**Mitochondrial import inner membrane translocase subunit TIM14 (Dnajc19) in Rattus norvegicus**

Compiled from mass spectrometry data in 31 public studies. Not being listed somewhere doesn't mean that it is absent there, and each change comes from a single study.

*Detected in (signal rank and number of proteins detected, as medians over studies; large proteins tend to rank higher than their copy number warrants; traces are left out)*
* R28 cells — no. 780 of 4200 (1 study)
* left ventricle — no. 1600 of 5400 (1 study)
* right ventricle — no. 1600 of 5300 (1 study)
* kidney tubules — no. 1800 of 5900 (1 study)
* cardiomyocytes — no. 1600 of 4000 (1 study)
* INS-1E cells — no. 2600 of 10000 (1 study)
* glomerulus — no. 2100 of 6200 (1 study)
* heart left ventricle — no. 1700 of 3300 (3 studies, 750 to 1800)
* atrial cardiomyocytes — no. 2000 of 4400 (1 study)
* right atrium — no. 2400 of 5700 (1 study)
* frontal cortex — no. 2700 of 6700 (1 study)
* left atrium — no. 2600 of 5600 (1 study)
* hippocampus — no. 3100 of 8000 (3 studies, 1800 to 3900)
* liver — no. 2300 of 3900 (4 studies, 2000 to 2400)
* oligodendrocyte precursor cells — no. 2200 of 3400 (1 study)
* heart — no. 2600 of 4600 (3 studies, 1600 to 2900)
* neurointermediate lobe of pituitary — no. 3500 of 7000 (1 study)
* cultured neuronal cells — no. 3800 of 6300 (1 study)
* bone marrow mesenchymal stromal cells — no. 4200 of 7300 (1 study)
* spinal cord — no. 4300 of 6700 (2 studies, 3700 to 4900)
* heart primordium — no. 4700 of 7200 (1 study)
* primitive heart tube — no. 4700 of 7100 (1 study)

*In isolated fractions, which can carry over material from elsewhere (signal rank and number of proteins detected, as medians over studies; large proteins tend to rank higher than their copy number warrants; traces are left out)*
* INS-1E cells, membranes — no. 1300 of 9300 (1 study)
* right ventricle, mitochondria — no. 690 of 2500 (1 study)
* frontal cortex, synaptosomes — no. 1900 of 6700 (1 study)

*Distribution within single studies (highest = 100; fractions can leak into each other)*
* left ventricle 100, right ventricle 91, right atrium 45, left atrium 30
* fractions of INS-1E cells: membranes 100, whole 39, nucleus 9

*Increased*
* angiotumoroids of primary rat breast tumor cells co-cultured with adipose-derived microvascular fragments in low-attachment culture vs spheroids of primary rat breast tumor cells grown in low-attachment culture; angiotumoroid (tumor cells plus microvascular fragments) vs tumor cell spheroid: 2.4× (n=4)
* membrane-enriched fraction of rat L6 myoblast cell line differentiated into myotubes; 7-day myotubes vs undifferentiated myoblasts: 1.6× (n=3)

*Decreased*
* neonatal rat ventricular myocytes in culture; Tbx18 transduction vs GFP transduction: 1.5× (n=5)

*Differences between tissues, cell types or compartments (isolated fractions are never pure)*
* Rattus norvegicus INS-1E cells; membrane fraction vs total lysate: 1.9× higher (n=3)
* Rattus norvegicus INS-1E cells; nucleus vs total lysate: 4.7× lower (n=3)
* heart tissue of rats; left atrium vs left ventricle: 2.9× lower (n=3)
* heart tissue of rats; right atrium vs right ventricle: 2× lower (n=3)